## ZYX – Zyxin in Macaca fascicularis

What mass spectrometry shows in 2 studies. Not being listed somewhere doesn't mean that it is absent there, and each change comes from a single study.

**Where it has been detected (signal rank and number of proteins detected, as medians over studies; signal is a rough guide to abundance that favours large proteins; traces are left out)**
spinal cord; no. 1400 of 5200 (1 study)
cerebral cortex; no. 1800 of 5300 (1 study)

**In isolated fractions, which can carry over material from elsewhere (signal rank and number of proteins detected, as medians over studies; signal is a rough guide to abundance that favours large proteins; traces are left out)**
cerebral cortex, synaptosomes; no. 1500 of 7900 (1 study)